Title: Mus musculus Scnn1b – Epithelial sodium channel subunit beta

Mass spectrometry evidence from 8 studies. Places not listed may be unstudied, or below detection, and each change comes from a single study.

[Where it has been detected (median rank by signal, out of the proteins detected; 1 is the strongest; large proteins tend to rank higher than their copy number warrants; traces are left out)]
  lung | rank 3700 of 6000 (2 studies, 1400 to 6100)
  pancreatic islets | rank 4500 of 8500 (2 studies, 3900 to 5100)
  spleen | rank 5100 of 8300 (1 study)
  MIN6 cells | rank 5400 of 8300 (1 study)

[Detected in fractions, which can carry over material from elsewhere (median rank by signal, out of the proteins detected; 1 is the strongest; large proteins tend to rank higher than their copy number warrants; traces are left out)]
  lung, extracellular vesicles | rank 780 of 2600 (1 study)

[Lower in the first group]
  4 weeks vs 1 week of age — kidney of C57BL/6J mice — 1.9-fold (n=10)